## C4-dicarboxylate transport protein (dctA) in Acinetobacter baumannii [D0C5M1]

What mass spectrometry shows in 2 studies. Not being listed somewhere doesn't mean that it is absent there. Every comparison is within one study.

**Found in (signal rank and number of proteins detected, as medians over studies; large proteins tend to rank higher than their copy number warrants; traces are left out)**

cultured cells [rank 1100 of 2300 (1 study)]

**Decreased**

xanthocillin X-resistant mutants vs wild type [Acinetobacter baumannii ATCC 19606 cells]: 1.7x (n=4)

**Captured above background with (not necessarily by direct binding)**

1x MIC photoaffinity probe with UV vs DMSO control without probe [Acinetobacter baumannii ATCC 17978 cultures, streptavidin pull-downs after photoaffinity labelling]: quantified only in 1x probe (n=4)
1x MIC photoaffinity probe with UV vs the same probe without UV [Acinetobacter baumannii ATCC 17978 cultures, streptavidin pull-downs after photoaffinity labelling]: quantified only in 1x probe (n=4)